Title: Setd1b ([histone H3]-lysine(4) N-methyltransferase) in Rattus norvegicus

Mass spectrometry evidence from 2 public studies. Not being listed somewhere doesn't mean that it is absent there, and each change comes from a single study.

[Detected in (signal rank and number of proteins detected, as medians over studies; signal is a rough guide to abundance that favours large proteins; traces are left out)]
frontal cortex: rank 3900 of 6700 (1 study)
INS-1E cells: rank 5200 of 10000 (1 study)

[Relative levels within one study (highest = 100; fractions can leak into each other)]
fractions of INS-1E cells: membranes 100, nucleus 52, whole 44, cytoplasm 25

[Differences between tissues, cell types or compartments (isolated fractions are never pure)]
cytoplasm vs total lysate — Rattus norvegicus INS-1E cells — 2.3× lower (n=3)
membrane fraction vs total lysate — Rattus norvegicus INS-1E cells — 1.9× higher (n=3)